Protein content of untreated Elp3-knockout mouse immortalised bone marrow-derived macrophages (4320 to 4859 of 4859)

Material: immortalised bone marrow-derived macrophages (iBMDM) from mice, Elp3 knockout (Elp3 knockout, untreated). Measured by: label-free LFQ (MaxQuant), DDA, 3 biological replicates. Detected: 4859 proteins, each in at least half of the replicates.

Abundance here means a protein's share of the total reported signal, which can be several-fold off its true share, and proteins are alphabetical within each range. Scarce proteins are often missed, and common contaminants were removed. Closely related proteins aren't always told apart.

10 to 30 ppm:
Acyl-CoA-binding domain-containing protein 6 (Acbd6)
Long-chain-fatty-acid--CoA ligase 1 (Acsl1)
ATPase family gene 2 protein homolog B (Afg2b)
1-acyl-sn-glycerol-3-phosphate acyltransferase delta (Agpat4)
Alpha-aminoadipic semialdehyde dehydrogenase (Aldh7a1)
Dol-P-Man:Man(5)GlcNAc(2)-PP-Dol alpha-1,3-mannosyltransferase (Alg3)
Anaphase-promoting complex subunit 10 (Anapc10)
Anaphase-promoting complex subunit 4 (Anapc4)
Ankyrin repeat domain-containing protein 39 (Ankrd39)
Acyloxyacyl hydrolase (Aoah)
Aprataxin and PNK-like factor (Aplf)
Amyloid protein-binding protein 2 (Appbp2)
Rho GTPase-activating protein 27 (Arhgap27)
Rho guanine nucleotide exchange factor 39 (Arhgef39)
E3 ubiquitin-protein ligase ARIH2 (Arih2)
Histone chaperone ASF1A (Asf1a)
Autophagy-related protein 2 homolog A (Atg2a)
Ubiquitin-like modifier-activating enzyme ATG7 (Atg7)
Serine/threonine-protein kinase ATR (Atr)
Ataxin-2 (Atxn2)
Bromodomain adjacent to zinc finger domain protein 2A (Baz2a)
BRCA2 and CDKN1A-interacting protein (Bccip)
Mitochondrial chaperone BCS1 (Bcs1l)
B-cell linker protein (Blnk)
Golgin-45 (Blzf1)
Bromodomain-containing protein 1 (Brd1)
Bromodomain-containing protein 8 (Brd8)
Transcription factor IIIB 90 kDa subunit (Brf1)
Calcitonin gene-related peptide type 1 receptor (Calcrl)
CASP8-associated protein 2 (Casp8ap2)
Coiled-coil and C2 domain-containing protein 1A (Cc2d1a)
Coiled-coil domain-containing protein 126 (Ccdc126)
Coiled-coil domain-containing protein 127 (Ccdc127)
Coiled-coil domain-containing protein 85C (Ccdc85c)
Cerebral cavernous malformations protein 2 homolog (Ccm2)
G2/mitotic-specific cyclin-B2 (Ccnb2)
Cyclin-K (Ccnk)
B-cell differentiation antigen CD72 (Cd72)
CDC42 small effector protein 1 (Cdc42se1)
Centromere protein K (Cenpk)
Cilia- and flagella-associated protein 298 (Cfap298)
Chromatin assembly factor 1 subunit B (Chaf1b)
Charged multivesicular body protein 2a (Chmp2a)
Charged multivesicular body protein 3 (Chmp3)
Chromosome transmission fidelity protein 18 homolog (Chtf18)
Cap-specific mRNA (nucleoside-2'-O-)-methyltransferase 2 (Cmtr2)
CCR4-NOT transcription complex subunit 3 (Cnot3)
CCR4-NOT transcription complex subunit 6-like (Cnot6l)
2',3'-cyclic-nucleotide 3'-phosphodiesterase (Cnp)
Conserved oligomeric Golgi complex subunit 1 (Cog1)
Conserved oligomeric Golgi complex subunit 8 (Cog8)
COMM domain-containing protein 4 (Commd4)
Catechol O-methyltransferase domain-containing protein 1 (Comtd1)
Coatomer subunit gamma-2 (Copg2)
COP9 signalosome complex subunit 8 (Cops8)
Ubiquinone biosynthesis O-methyltransferase, mitochondrial (Coq3)
Cytoplasmic polyadenylation element-binding protein 4 (Cpeb4)
Copine-8 (Cpne8)
Carnitine O-acetyltransferase (Crat)
DDB1- and CUL4-associated factor 1 (Dcaf1)
DDB1- and CUL4-associated factor 5 (Dcaf5)
Protein DGCR6 (Dgcr6)
ATP-dependent RNA helicase DHX33 (Dhx33)
Endoribonuclease Dicer (Dicer1)
Disco-interacting protein 2 homolog A (Dip2a)
Disco-interacting protein 2 homolog B (Dip2b)
DNA methyltransferase 1-associated protein 1 (Dmap1)
Protein kintoun (Dnaaf2)
DnaJ homolog subfamily C member 1 (Dnajc1)
DnaJ homolog subfamily C member 21 (Dnajc21)
Docking protein 1 (Dok1)
Diphthine methyl ester synthase (Dph5)
Dynein light chain roadblock-type 1 (Dynlrb1)
eIF-2-alpha kinase GCN2 (Eif2ak4)
Eukaryotic translation initiation factor 4E-binding protein 2 (Eif4ebp2)
RNA polymerase II elongation factor ELL2 (Ell2)
Elongator complex protein 6 (Elp6)
ER membrane protein complex subunit 10 (Emc10)
Echinoderm microtubule-associated protein-like 3 (Eml3)
Ephrin type-A receptor 2 (Epha2)
EPM2A-interacting protein 1 (Epm2aip1)
Erbin (Erbin)
DNA repair endonuclease XPF (Ercc4)
DNA excision repair protein ERCC-5 (Ercc5)
Exostosin-like 3 (Extl3)
Protein FAM107B (Fam107b)
Protein FAM118A (Fam118a)
Protein FAM193A (Fam193a)
Extracellular serine/threonine protein kinase FAM20C (Fam20c)
Protein FAM76B (Fam76b)
Phenylalanine--tRNA ligase, mitochondrial (Fars2)
F-box only protein 3 (Fbxo3)
Protein fem-1 homolog B (Fem1b)
FAD synthase (Flad1)
Ketosamine-3-kinase (Fn3krp)
Formin-binding protein 4 (Fnbp4)
Fibronectin type-III domain-containing protein 3A (Fndc3a)
Forkhead box protein J3 (Foxj3)
Polypeptide N-acetylgalactosaminyltransferase 3 (Galnt3)
Glutamine amidotransferase-like class 1 domain-containing protein 1 (Gatd1)
Glycosylated lysosomal membrane protein (Glmp)
Glucocorticoid modulatory element-binding protein 2 (Gmeb2)
GMP reductase 1 (Gmpr)
Guanine nucleotide-binding protein-like 1 (Gnl1)
GON-4-like protein (Gon4l)
RAB6-interacting golgin (Gorab)
G patch domain-containing protein 4 (Gpatch4)
Alanine aminotransferase 2 (Gpt2)
Transcription initiation factor IIB (Gtf2b)
Hydroxyacylglutathione hydrolase-like protein (Haghl)
HAUS augmin-like complex subunit 1 (Haus1)
Tyrosine-protein kinase HCK (Hck)
Histone deacetylase 3 (Hdac3)
Haloacid dehalogenase-like hydrolase domain-containing protein 3 (Hdhd3)
Helicase-like transcription factor (Hltf)
Homeobox-containing protein 1 (Hmbox1)
High mobility group protein 20A (Hmg20a)
Intercellular adhesion molecule 2 (Icam2)
Interferon-activable protein 204 (Ifi204)
Integrator complex subunit 11 (Ints11)
Integrator complex subunit 14 (Ints14)
Integrator complex subunit 2 (Ints2)
Inositol hexakisphosphate kinase 1 (Ip6k1)
IQ motif and SEC7 domain-containing protein 1 (Iqsec1)
Influenza virus NS1A-binding protein homolog (Ivns1abp)
Krueppel-like factor 16 (Klf16)
Histone-lysine N-methyltransferase 2A (Kmt2a)
KICSTOR complex protein kaptin (Kptn)
Purine nucleoside phosphorylase LACC1 (Lacc1)
Lipoyl amidotransferase LIPT1, mitochondrial (Lipt1)
Lethal(2) giant larvae protein homolog 1 (Llgl1)
Volume-regulated anion channel subunit LRRC8D (Lrrc8d)
Protein MAK16 homolog (Mak16)
Glycoprotein endo-alpha-1,2-mannosidase (Manea)
Mitogen-activated protein kinase kinase kinase 1 (Map3k1)
Mitogen-activated protein kinase kinase kinase 20 (Map3k20)
Mitogen-activated protein kinase kinase kinase 5 (Map3k5)
MAP/microtubule affinity-regulating kinase 3 (Mark3)
Protein MIS12 homolog (Mis12)
E3 ubiquitin-protein ligase makorin-2 (Mkrn2)
MRG/MORF4L-binding protein (Mrgbp)
rRNA methyltransferase 3, mitochondrial (Mrm3)
Large ribosomal subunit protein bL21m (Mrpl21)
Large ribosomal subunit protein mL55 (Mrpl55)
MSL complex subunit 3 (Msl3)
Metallothionein-1 (Mt1)
Transcription termination factor 3, mitochondrial (Mterf3)
Myotubularin (Mtm1)
Protein MTSS 1 (Mtss1)
Structure-specific endonuclease subunit MUS81 (Mus81)
Unconventional myosin-XIX (Myo19)
Nucleus accumbens-associated protein 1 (Nacc1)
Neuron navigator 1 (Nav1)
Nck-associated protein 5-like (Nckap5l)
Nuclear distribution protein nudE homolog 1 (Nde1)
NADH dehydrogenase [ubiquinone] 1 beta subcomplex subunit 1 (Ndufb1)
Protein NEDD1 (Nedd1)
Ninein (Nin)
NK-tumor recognition protein (Nktr)
Glycylpeptide N-tetradecanoyltransferase 2 (Nmt2)
Nitric oxide synthase-interacting protein (Nosip)
Nuclear exosome regulator NRDE2 (Nrde2)
5'-nucleotidase domain-containing protein 1 (Nt5dc1)
U8 snoRNA-decapping enzyme (Nudt16)
Outer dense fiber protein 2 (Odf2)
Phosphofurin acidic cluster sorting protein 1 (Pacs1)
Paladin (Pald1)
Protein mono-ADP-ribosyltransferase PARP4 (Parp4)
Protein mono-ADP-ribosyltransferase PARP9 (Parp9)
Programmed cell death protein 7 (Pdcd7)
Chronophin (Pdxp)
Peroxisomal membrane protein 11B (Pex11b)
Peroxisome assembly protein 12 (Pex12)
GPI inositol-deacylase (Pgap1)
Lysine-specific demethylase PHF2 (Phf2)
PRKCA-binding protein (Pick1)
GPI ethanolamine phosphate transferase 1 (Pign)
PIH1 domain-containing protein 1 (Pih1d1)
Phosphatidylinositol 3-kinase catalytic subunit type 3 (Pik3c3)
Plakophilin-4 (Pkp4)
1-phosphatidylinositol 4,5-bisphosphate phosphodiesterase gamma-1 (Plcg1)
Pleckstrin homology domain-containing family G member 3 (Plekhg3)
Plexin-D1 (Plxnd1)
Patatin-like phospholipase domain-containing protein 7 (Pnpla7)
DNA polymerase epsilon subunit 2 (Pole2)
Periostin (Postn)
Serine/threonine-protein phosphatase 2A 55 kDa regulatory subunit B delta isoform (Ppp2r2d)
PRELI domain containing protein 3B (Prelid3b)
5'-AMP-activated protein kinase subunit gamma-1 (Prkag1)
Phosphoribosyl pyrophosphate synthase-associated protein 1 (Prpsap1)
Proteasome activator complex subunit 4 (Psme4)
Pentatricopeptide repeat-containing protein 1, mitochondrial (Ptcd1)
Prostaglandin G/H synthase 2 (Ptgs2)
Tyrosine-protein phosphatase non-receptor type 23 (Ptpn23)
Uncharacterized protein C6orf62 homolog (Q99LU8)
Ras-related protein Rab-5B (Rab5b)
UV excision repair protein RAD23 homolog A (Rad23a)
Ral GTPase-activating protein subunit alpha-2 (Ralgapa2)
Ras association domain-containing protein 2 (Rassf2)
RNA-binding protein 12B-B (Rbm12b2/Rbm12b1)
Riboflavin kinase (Rfk)
MHC class II regulatory factor RFX1 (Rfx1)
Chaperone Ric-8A (Ric8a)
Regulator of microtubule dynamics protein 3 (Rmdn3)
Replication protein A 14 kDa subunit (Rpa3)
Ribonuclease P protein subunit p21 (Rpp21)
Ribosomal protein S6 kinase alpha-4 (Rps6ka4)
Mitochondrial mRNA pseudouridine synthase Rpusd3 (Rpusd3)
Protein Smaug homolog 2 (Samd4b)
SCY1-like protein 2 (Scyl2)
SEC14-like protein 1 (Sec14l1)
Selenoprotein K (Selenok)
Selenide, water dikinase 2 (Sephs2)
Septin-6 (Septin6)
Serine hydrolase-like protein (Serhl)
Serpin B8 (Serpinb8)
SH3 domain-binding protein 1 (Sh3bp1)
Signal-induced proliferation-associated 1-like protein 3 (Sipa1l3)
NAD-dependent protein deacylase sirtuin-5, mitochondrial (Sirt5)
Mitochondrial adenyl nucleotide antiporter SLC25A25 (Slc25a25)
Zinc transporter 7 (Slc30a7)
Neutral amino acid transporter 9 (Slc38a9)
Y+L amino acid transporter 2 (Slc7a6)
Schlafen family member 9 (Slfn9)
Nonsense-mediated mRNA decay factor SMG9 (Smg9)
Synaptosomal-associated protein 29 (Snap29)
Sortilin-related receptor (Sorl1)
Spartin (Spart)
Signal peptidase complex subunit 3 (Spcs3)
Sphingosine kinase 2 (Sphk2)
SPRY domain-containing protein 7 (Spryd7)
Signal transducer and activator of transcription 5A (Stat5a)
Serine/threonine-protein kinase 16 (Stk16)
Serine/threonine-protein kinase 3 (Stk3)
Serine/threonine-protein kinase 38 (Stk38)
Syntaxin-binding protein 3 (Stxbp3)
Synaptophysin-like protein 1 (Sypl1)
E3 ubiquitin-protein ligase synoviolin (Syvn1)
TGF-beta-activated kinase 1 and MAP3K7-binding protein 1 (Tab1)
TAF5-like RNA polymerase II p300/CBP-associated factor-associated factor 65 kDa subunit 5L (Taf5l)
Transcription initiation factor TFIID subunit 6 (Taf6)
TBC1 domain family member 1 (Tbc1d1)
TBC1 domain family member 23 (Tbc1d23)
TBC1 domain family member 5 (Tbc1d5)
Transcription factor 20 (Tcf20)
Tudor and KH domain-containing protein (Tdrkh)
Terminal nucleotidyltransferase 4B (Tent4b)
Telomeric repeat-binding factor 1 (Terf1)
tRNA (32-2'-O)-methyltransferase regulator THADA (Thada)
THAP domain-containing protein 11 (Thap11)
Mitochondrial import inner membrane translocase subunit Tim8 B (Timm8b)
Triokinase/FMN cyclase (Tkfc)
Transducin-like enhancer protein 1 (Tle1)
Transmembrane 7 superfamily member 3 (Tm7sf3)
Transmembrane 9 superfamily member 1 (Tm9sf1)
Transmembrane protein 106A (Tmem106a)
Transmembrane protein 120A (Tmem120a)
Membralin (Tmem259)
Tumor necrosis factor ligand superfamily member 9 (Tnfsf9)
Trinucleotide repeat-containing gene 6A protein (Tnrc6a)
Target of EGR1 protein 1 (Toe1)
TOM1-like protein 2 (Tom1l2)
Mitochondrial import receptor subunit TOM40B (Tomm40l)
EKC/KEOPS complex subunit Tprkb (Tprkb)
Trafficking protein particle complex subunit 1 (Trappc1)
Trafficking protein particle complex subunit 12 (Trappc12)
Three-prime repair exonuclease 1 (Trex1)
Zinc finger protein RFP (Trim27)
E3 ubiquitin-protein ligase TRIM8 (Trim8)
Triple functional domain protein (Trio)
tRNA methyltransferase 10 homolog C (Trmt10c)
Pseudouridylate synthase TRUB2, mitochondrial (Trub2)
TSC22 domain family protein 2 (Tsc22d2)
Tetratricopeptide repeat protein 27 (Ttc27)
TELO2-interacting protein 2 (Tti2)
Gamma-tubulin complex component 6 (Tubgcp6)
tRNA wybutosine-synthesizing protein 3 homolog (Tyw3)
Ubiquitin-like modifier-activating enzyme 7 (Uba7)
Ubiquitin-conjugating enzyme E2 A (Ube2a)
E3 ubiquitin-protein ligase UBR1 (Ubr1)
Ubiquitin-fold modifier 1 (Ufm1)
Protein unc-93 homolog B1 (Unc93b1)
Ubiquitin carboxyl-terminal hydrolase 30 (Usp30)
UV radiation resistance-associated protein (Uvrag)
Vezatin (Vezt)
GATOR2 complex protein WDR59 (Wdr59)
WD repeat-containing protein 70 (Wdr70)
Telomerase Cajal body protein 1 (Wrap53)
E3 ubiquitin-protein ligase XIAP (Xiap)
Xyloside xylosyltransferase 1 (Xxylt1)
Zinc finger CCCH domain-containing protein 10 (Zc3h10)
Zinc finger CCCH domain-containing protein 3 (Zc3h3)
Zinc finger protein 263 (Znf263)
Zinc finger protein 280D (Znf280d)
Zinc finger protein 346 (Znf346)
Zinc finger protein 609 (Znf609)

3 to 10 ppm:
AP2-associated protein kinase 1 (Aak1)
Protein AAR2 homolog (Aar2)
ATP-binding cassette sub-family C member 3 (Abcc3)
(Lyso)-N-acylphosphatidylethanolamine lipase (Abhd4)
Isobutyryl-CoA dehydrogenase, mitochondrial (Acad8)
Cis-aconitate decarboxylase (Acod1)
ADP-ribosylhydrolase ARH3 (Adprs)
AFG1-like ATPase (Afg1l)
Arf-GAP domain and FG repeat-containing protein 2 (Agfg2)
Activating molecule in BECN1-regulated autophagy protein 1 (Ambra1)
AMP deaminase 3 (Ampd3)
Angiopoietin-related protein 2 (Angptl2)
AP-4 complex subunit epsilon-1 (Ap4e1)
Amyloid beta precursor protein binding family B member 2 (Apbb2)
AT-rich interactive domain-containing protein 4B (Arid4b)
Arginyl-tRNA--protein transferase 1 (Ate1)
Cyclic AMP-dependent transcription factor ATF-6 beta (Atf6b)
Attractin (Atrn)
Galactosylgalactosylxylosylprotein 3-beta-glucuronosyltransferase 3 (B3gat3)
HMG box transcription factor BBX (Bbx)
B-cell CLL/lymphoma 7 protein family member C (Bcl7c)
Biorientation of chromosomes in cell division protein 1 (Bod1)
Guanine nucleotide exchange factor C9orf72 homolog (C9orf72)
Carbonic anhydrase 12 (Ca12)
Calmodulin-regulated spectrin-associated protein 2 (Camsap2)
Calpain-1 catalytic subunit (Capn1)
Peripheral plasma membrane protein CASK (Cask)
Coiled-coil domain-containing protein 77 (Ccdc77)
Cyclin-A2 (Ccna2)
Cyclin-L2 (Ccnl2)
Codanin-1 (Cdan1)
Cdc42 effector protein 3 (Cdc42ep3)
Cyclin-dependent kinase 19 (Cdk19)
Cyclin-dependent kinase 7 (Cdk7)
Centrosomal AT-AC splicing factor (Cenatac)
Centromere protein T (Cenpt)
Centrosomal protein of 162 kDa (Cep162)
Choline/ethanolaminephosphotransferase 1 (Cept1)
Cyclic GMP-AMP synthase (Cgas)
Coiled-coil-helix-coiled-coil-helix domain-containing protein 7 (Chchd7)
Choline/ethanolamine kinase (Chkb)
Dual specificity protein kinase CLK4 (Clk4/Clk1)
Bis(monoacylglycero)phosphate synthase CLN5 (Cln5)
Polyribonucleotide 5'-hydroxyl-kinase Clp1 (Clp1)
Calsyntenin-1 (Clstn1)
CKLF-like MARVEL transmembrane domain-containing protein 7 (Cmtm7)
Centrobin (Cntrob)
Conserved oligomeric Golgi complex subunit 3 (Cog3)
COMM domain-containing protein 7 (Commd7)
Cleavage and polyadenylation specificity factor subunit 4 (Cpsf4)
Cytokine receptor-like factor 2 (Crlf2)
CTD nuclear envelope phosphatase 1 (Ctdnep1)
Copper homeostasis protein cutC homolog (Cutc)
DCN1-like protein 2 (Dcun1d2)
ATP-dependent DNA helicase DDX11 (Ddx11)
DENN domain-containing protein 2A (Dennd2a)
Protein DENND6A (Dennd6a)
Density-regulated protein (Denr)
Diacylglycerol kinase epsilon (Dgke)
Dehydrogenase/reductase SDR family member 11 (Dhrs11)
Dehydrogenase/reductase SDR family member 9 (Dhrs9)
Disks large-associated protein 4 (Dlgap4)
2-(3-amino-3-carboxypropyl)histidine synthase subunit 1 (Dph1)
Transcription factor E2F3 (E2f3)
Transcription factor E4F1 (E4f1)
Very long chain fatty acid elongase 5 (Elovl5)
Elongator complex protein 3 (Elp3)
ER membrane protein complex subunit 4 (Emc4)
Ectonucleoside triphosphate diphosphohydrolase 1 (Entpd1)
Ectonucleoside triphosphate diphosphohydrolase 7 (Entpd7)
Epithelial-stromal interaction protein 1 (Epsti1)
General transcription and DNA repair factor IIH helicase subunit XPD (Ercc2)
Splicing factor ESS-2 homolog (Ess2)
Exocyst complex component 6 (Exoc6)
Protein phosphatase EYA3 (Eya3)
Fanconi anemia group D2 protein homolog (Fancd2)
Fanconi anemia group F protein (Fancf)
Filamin-binding LIM protein 1 (Fblim1)
F-box/WD repeat-containing protein 11 (Fbxw11)
Squalene synthase (Fdft1)
Adrenodoxin, mitochondrial (Fdx1)
Protein fem-1 homolog C (Fem1c)
Filamin A-interacting protein 1-like (Filip1l)
Folliculin (Flcn)
Formin-like protein 2 (Fmnl2)
FAD-dependent oxidoreductase domain-containing protein 2 (Foxred2)
GATA zinc finger domain-containing protein 1 (Gatad1)
Ganglioside-induced differentiation-associated protein 2 (Gdap2)
Protein Aster-A (Gramd1a)
Glutathione S-transferase theta-3 (Gstt3)
HEAT repeat-containing protein 6 (Heatr6)
Probable helicase with zinc finger domain (Helz)
3'-5' exoribonuclease HELZ2 (Helz2)
Protein Hook homolog 1 (Hook1)
BLOC-2 complex member HPS3 (Hps3)
BLOC-2 complex member HPS6 (Hps6)
Islet cell autoantigen 1 (Ica1)
Intercellular adhesion molecule 1 (Icam1)
2-hydroxyacyl-CoA lyase 2 (Ilvbl)
Protein IMPACT (Impact)
Type II inositol 1,4,5-trisphosphate 5-phosphatase (Inpp5b)
Interleukin-1 receptor-associated kinase-like 2 (Irak2)
Inositol-tetrakisphosphate 1-kinase (Itpk1)
Protein Jade-1 (Jade1)
Histone acetyltransferase KAT2A (Kat2a)
Lysine-specific demethylase 5A (Kdm5a)
Kinesin light chain 2 (Klc2)
Kelch-like protein 9 (Klhl9)
Histone-lysine N-methyltransferase 2B (Kmt2b)
Galectin-3-binding protein (Lgals3bp)
Galectin-8 (Lgals8)
Lon protease homolog 2, peroxisomal (Lonp2)
Lipopolysaccharide-responsive and beige-like anchor protein (Lrba)
Volume-regulated anion channel subunit LRRC8C (Lrrc8c)
Leucine-rich repeat and WD repeat-containing protein 1 (LRWD1)
Mucosa-associated lymphoid tissue lymphoma translocation protein 1 homolog (Malt1)
Alpha-mannosidase 2C1 (Man2c1)
Mitogen-activated protein kinase kinase kinase kinase 5 (Map4k5)
E3 ubiquitin-protein ligase MARCHF6 (Marchf6)
Mapk-regulated corepressor-interacting protein 1 (Mcrip1)
Microspherule protein 1 (Mcrs1)
Myocyte-specific enhancer factor 2A (Mef2a)
Mitofusin-1 (Mfn1)
Alpha-1,3-mannosyl-glycoprotein 4-beta-N-acetylglucosaminyltransferase B (Mgat4b)
[F-actin]-monooxygenase MICAL3 (Mical3)
MICAL-like protein 2 (Micall2)
Mixed lineage kinase domain-like protein (Mlkl)
Corrinoid adenosyltransferase MMAB (Mmab)
M-phase phosphoprotein 8 (Mphosph8)
Metastasis-associated protein MTA3 (Mta3)
Mdm2-binding protein (Mtbp)
Mitochondrial carrier homolog 1 (Mtch1)
Transcription termination factor 4, mitochondrial (Mterf4)
Phosphatidylinositol-3,5-bisphosphate 3-phosphatase MTMR2 (Mtmr2)
Phosphatidylinositol-3,5-bisphosphate 3-phosphatase MTMR6 (Mtmr6)
Myotubularin-related protein 9 (Mtmr9)
Unconventional myosin-VIIa (Myo7a)
NEDD4-binding protein 1 (N4bp1)
NAD kinase (Nadk)
Baculoviral IAP repeat-containing protein 1b (Naip2)
Merlin (Nf2)
NFATC2-interacting protein (Nfatc2ip)
N-myc-interactor (Nmi)
Neurogenic locus notch homolog protein 1 (Notch1)
Origin recognition complex subunit 1 (Orc1)
Oxysterol-binding protein-related protein 1 (Osbpl1a)
Prolyl 3-hydroxylase 1 (P3h1)
Platelet-activating factor acetylhydrolase 2, cytoplasmic (Pafah2)
Poly(A) polymerase gamma (Papolg)
High affinity cAMP-specific and IBMX-insensitive 3',5'-cyclic phosphodiesterase 8A (Pde8a)
PHD finger protein 11 (Phf11)
Phosphatidylinositol 4-kinase type 2-beta (Pi4k2b)
Phosphatidylinositol N-acetylglucosaminyltransferase subunit Q (Pigq)
Phosphoinositide 3-kinase regulatory subunit 6 (Pik3r6)
E3 ubiquitin-protein ligase Praja-1 (Pja1)
Plasminogen receptor (KT) (Plgrkt)
Perilipin-2 (Plin2)
Procollagen-lysine,2-oxoglutarate 5-dioxygenase 2 (Plod2)
Centrosomal protein POC5 (Poc5)
DNA-directed RNA polymerase I subunit RPA34 (Polr1g)
Proteasome maturation protein (Pomp)
Peptidyl-prolyl cis-trans isomerase-like 4 (Ppil4)
Prolyl endopeptidase-like (Prepl)
Serine/threonine-protein kinase D2 (Prkd2)
Proline-rich protein 12 (Prr12)
Ras-related protein Rab-12 (Rab12)
Ras GTPase-activating protein 2 (Rasa2)
RNA-binding protein 34 (Rbm34)
Reticulophagy regulator 1 (Retreg1)
RNA exonuclease 1 homolog (Rexo1)
E3 ubiquitin-protein ligase RFWD3 (Rfwd3)
E3 ubiquitin-protein ligase RNF115 (Rnf115)
E3 ubiquitin-protein ligase RNF123 (Rnf123)
Ribosomal protein S6 kinase beta-2 (Rps6kb2)
Ras-related protein R-Ras (Rras)
Runt-related transcription factor 2 (Runx2)
Sodium channel modifier 1 (Scnm1)
Selenocysteine insertion sequence-binding protein 2 (Secisbp2)
Histone-lysine N-methyltransferase SETDB1 (Setdb1)
Probable helicase senataxin (Setx)
Paired amphipathic helix protein Sin3b (Sin3b)
Solute carrier family 12 member 6 (Slc12a6)
Solute carrier family 12 member 9 (Slc12a9)
Long-chain fatty acid transport protein 1 (Slc27a1)
Equilibrative nucleoside transporter 1 (Slc29a1)
Choline transporter-like protein 2 (Slc44a2)
Guanine nucleotide exchange protein SMCR8 (Smcr8)
Essential MCU regulator, mitochondrial (Smdt1)
Telomerase-binding protein EST1A (Smg6)
Small integral membrane protein 12 (Smim12)
Sphingomyelin phosphodiesterase 2 (Smpd2)
Beta-2-syntrophin (Sntb2)
Transcription factor Sp2 (Sp2)
Cytospin-A (Specc1l)
STAM-binding protein (Stambp)
Serine/threonine-protein kinase STK11 (Stk11)
CST complex subunit STN1 (Stn1)
Spermatid perinuclear RNA-binding protein (Strbp)
Activated RNA polymerase II transcriptional coactivator p15 (Sub1)
Synaptogyrin-2 (Syngr2)
TATA box-binding protein-associated factor RNA polymerase I subunit C (Taf1c)
Transcription initiation factor TFIID subunit 7 (Taf7)
Transmembrane anterior posterior transformation protein 1 (Tapt1)
TBC1 domain family member 17 (Tbc1d17)
TBC1 domain family member 4 (Tbc1d4)
Protein-glutamine gamma-glutamyltransferase 2 (Tgm2)
Trans-Golgi network integral membrane protein 1 (Tgoln1/Tgoln2)
52 kDa repressor of the inhibitor of the protein kinase (Thap12)
Peroxynitrite isomerase THAP4 (Thap4)
Complex I assembly factor TMEM126B, mitochondrial (Tmem126b)
Transmembrane protein 131 (Tmem131)
Transmembrane protein 168 (Tmem168)
Transmembrane protein 245 (Tmem245)
Transmembrane protein 41B (Tmem41b)
Tubulin polyglutamylase complex subunit 1 (Tpgs1)
TNF receptor-associated factor 2 (Traf2)
Trafficking protein particle complex subunit 2 (Trappc2)
Trafficking protein particle complex subunit 5 (Trappc5)
Transcription intermediary factor 1-alpha (Trim24)
Tripartite motif-containing protein 3 (Trim3)
TSC22 domain family protein 4 (Tsc22d4)
Transcription termination factor 1 (Ttf1)
Gamma-tubulin complex component 5 (Tubgcp5)
Gamma-taxilin (Txlng)
Ubiquitin-conjugating enzyme E2 H (Ube2h)
Ubiquitin-like domain-containing CTD phosphatase 1 (Ublcp1)
Ubiquilin-4 (Ubqln4)
Ubiquitin carboxyl-terminal hydrolase 22 (Usp22/Usp27x)
Ubiquitin carboxyl-terminal hydrolase 34 (Usp34)
von Hippel-Lindau disease tumor suppressor (Vhl)
Serine/threonine-protein kinase VRK3 (Vrk3)
WD repeat-containing protein 11 (Wdr11)
WD repeat-containing protein 62 (Wdr62)
Pre-mRNA-splicing regulator WTAP (Wtap)
DNA repair protein complementing XP-C cells homolog (Xpc)
X-ray repair cross-complementing protein 6 (Xrcc6)
3'-5' RNA helicase YTHDC2 (Ythdc2)
Zinc finger and BTB domain-containing protein 14 (Zbtb14)
Zinc finger MYND domain-containing protein 11 (Zmynd11)

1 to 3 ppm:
Filamin-C (Flnc)
Homeobox protein Meis1 (Meis1/Meis2/Meis3)
2'-5'-oligoadenylate synthase 3 (Oas3)
Antiviral innate immune response receptor RIG-I (Rigi)

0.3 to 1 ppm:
Interferon-induced very large GTPase 1 (Gvin1)